GANC (Glucosidase alpha, neutral C), Gallus gallus [A0A8V0Z9N2]

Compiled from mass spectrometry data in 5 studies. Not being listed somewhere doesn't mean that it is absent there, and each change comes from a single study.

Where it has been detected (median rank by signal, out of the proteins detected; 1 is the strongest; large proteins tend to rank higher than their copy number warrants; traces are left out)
liver; rank 850 of 5300 (1 study)
breast muscle; rank 540 of 1300 (1 study)
DT40 cells; rank 2100 of 5100 (2 studies, 1600 to 2700)
bursa of Fabricius (Gallus gallus with Reticuloendotheliosis virus); rank 3800 of 5600 (1 study)

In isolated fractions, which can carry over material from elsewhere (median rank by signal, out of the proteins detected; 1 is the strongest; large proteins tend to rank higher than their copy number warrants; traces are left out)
DT40 cells, chromatin; rank 1200 of 5700 (1 study)